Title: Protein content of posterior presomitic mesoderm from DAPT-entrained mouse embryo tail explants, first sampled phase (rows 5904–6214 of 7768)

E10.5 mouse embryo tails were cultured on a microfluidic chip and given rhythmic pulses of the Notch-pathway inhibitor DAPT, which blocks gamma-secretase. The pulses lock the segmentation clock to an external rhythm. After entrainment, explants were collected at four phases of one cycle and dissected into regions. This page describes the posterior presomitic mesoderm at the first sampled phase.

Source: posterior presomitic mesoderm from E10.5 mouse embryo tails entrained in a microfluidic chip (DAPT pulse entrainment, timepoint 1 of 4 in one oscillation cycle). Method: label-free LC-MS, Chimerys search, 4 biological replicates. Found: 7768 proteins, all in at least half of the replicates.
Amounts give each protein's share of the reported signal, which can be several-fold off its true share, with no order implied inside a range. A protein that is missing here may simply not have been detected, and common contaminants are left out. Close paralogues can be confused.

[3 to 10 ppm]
Actn3
Adamts9
Adnp2
Amz2
Anapc11
Ap1s2
Apex2
Arhgap32
Arl2bp
Arl5b
Atpaf2
Bcl7c
Bloc1s3
Bltp1
Cbfa2t2
Ccdc102a
Ccdc88c
Chchd2
Cldn6
Clptm1l
Cox20
Cpe
Dapk1
Dmgdh
Dnmbp
Dpy19l1
Eif4ebp2
Emc10
Ercc2
Erg28
Ext1
Fam3c
Fga
Fgf15
Gpat4
Gramd4
Hycc1
Jade1
Jmjd1c
Lipt2
Lrrcc1
Maml1
Manbal
Mboat2
Mgat5
Mis18bp1
Mttp
Ndufb11
Ninl
Osbpl2
OTTMUSPWKG00059374
Pacs2
Pcdhgc3
Pde4dip
Phf21a
Pikfyve
Pole4
Ptpn3
Ptprj
Uncharacterized protein C1orf198 homolog (Q8C3W1)
Rsrc1
Rsrp1
Senp8
Sfrp2
Slc38a10
Slc7a6
Smim20
Snx24
Stra6
Tefm
Tm7sf3
Tmem106b
Tmem109
Tnip1
Tpgs1
Trim59
Uqcc3
Uqcc4
Xiap
Zfp217

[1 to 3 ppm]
Acad12
Actr6
Acyp2
Adcy6
Akap5
Anapc16
Arap1
Arhgef11
Arhgef5
Asb6
Atf6b
Atp6v0a2
Atrn
Ca4
Cacfd1
Camlg
Capn5
Capn6
Cbr3
Ccdc174
Cd109
Cdan1
Cenpk
Churc1
Cmip
Coa6
Cobl
Col12a1
Commd10
Cpne2
Crppa
Cryl1
Crym
Ctdspl
Cuedc1
Cyld
D17H6S56E-5
Dact1
Ddrgk1
Dennd2b
Dipk2a
Dkk1
Dnaaf2
Dock5
Dusp12
Efnb2
Eif2s3y
Eps8l2
Ercc6
Erich1
Evpl
Extl3
Fam110a
Fam135a
Fbh1
Fbrs
Fbxl12
Fchsd2
Flywch1
Foxo4
Foxp4
Fst
Fuca1
Fxyd6
Fzd1
Galc
Gatad1
Gen1
Ghitm
Gkap1
Glrx
Golm2
Golt1b
Gpx3
Grap
Gtf2h3
H3-5
Hace1
Hectd4
Hipk2
Hltf
Hnf1b
Hook2
Hpx
Ifrd2
Ino80b
Kctd17
Kdm8
Kif21b
Lats1
Leng1
Lin9
Lipa
Lpar6
Lpgat1
Lpl
Lrrc14
Macrod1
Mad2l1bp
Madd
Man1b1
Man2b2
Mapkap1
Mastl
Med11
Med21
Meox1
Mettl9
Mfap2
Micu1
Mns1
Mospd1
Mpc2
Msantd4
Mterf4
Mtfr1
Mtrfr
Mycn
Myh14
Mzt1
ND5
Necap2
Nemp1
Nfatc4
Niban1
Nkapd1
Npnt
Nrde2
Nsun6
Paip2b
Pars2
Pcp4l1
Pdpr
Peli1
Pex1
Pfkfb1
Pibf1
Piezo1
Pip5k1a
Pkd2
Pknox1
Polr1h
Prag1
Prkca
Prnp
Prom1
Psmc3ip
Ptges2
Ptov1
Pzp
UPF0489 protein C5orf22 homolog (Q8BGC1)
Uncharacterized protein KIAA1143 homolog (Q8K039)
Rab28
Rab3b
Rab3ip
Rabl3
Rangrf
Rapgef6
Ripor1
Rlim
Rras
Rspo3
Scara3
Scube3
Serpinb9
Sh3d19
Shprh
Shq1
Shroom3
Sipa1
Sipa1l1
Siva1
Slc12a9
Slc1a5
Slc39a6
Slc6a6
Smad1
Smoc2
Smpdl3a
Snrnp48
Sorbs1
Sphk2
Sqle
Ssbp2
Ssh1
Stk11
Stom
Synj2bp
Synrg
Tada3
Taf1c
Tbck
Tent4b
Tex9
Tfe3
Tgfb2
Thumpd2
Tigar
Timm22
Timmdc1
Tinf2
Tom1l1
Tom1l2
Tor1aip2
Traf2
Triap1
Trim21
Trim71
Trub2
Tsen2
Tsku
Tspan3
Ttc13
Tti2
Uckl1
Vps13a
Wdr19
Wdr24
Wdr81
Yif1b
Yipf3
Zc3h3
Zc3h7a
Zfp185
Zfp319
Zfp397
Zfp57
Zfp623
Zfyve21
Znf511
Znf821